GLYMA_19G190900 – Phosphopyruvate hydratase, Glycine max [I1NAI7]

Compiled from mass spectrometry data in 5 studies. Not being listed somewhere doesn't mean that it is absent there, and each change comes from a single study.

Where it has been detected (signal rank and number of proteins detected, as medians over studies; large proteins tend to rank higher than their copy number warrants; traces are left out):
  root; rank 30 of 5500 (1 study)
  radicle; rank 240 of 3100 (1 study)
  leaf; rank 260 of 1800 (3 studies, 120 to 1000)
  leaf (Glycine max with Tetranychus urticae); rank 330 of 840 (1 study)